## PA 18:0_18:2

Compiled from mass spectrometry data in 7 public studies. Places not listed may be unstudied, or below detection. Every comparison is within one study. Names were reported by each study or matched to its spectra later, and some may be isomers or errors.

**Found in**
- liver (Mus musculus): 2 studies
- tongue (Homo sapiens): 1 study
- blood plasma (Homo sapiens): 1 study
- blood (Homo sapiens): 1 study
- bone marrow-derived macrophages (Mus musculus): 1 study
- spleen (Myotis lucifugus): 1 study
- spleen (Myotis lucifugus with Pseudogymnoascus destructans): 1 study

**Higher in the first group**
- bone marrow-derived macrophages from mice; LPS plus IFNγ vs untreated: 1.5x (n=4)
- liver of adult male mice; acute 1% CCl4 vs olive oil control: 1.6x (n=6)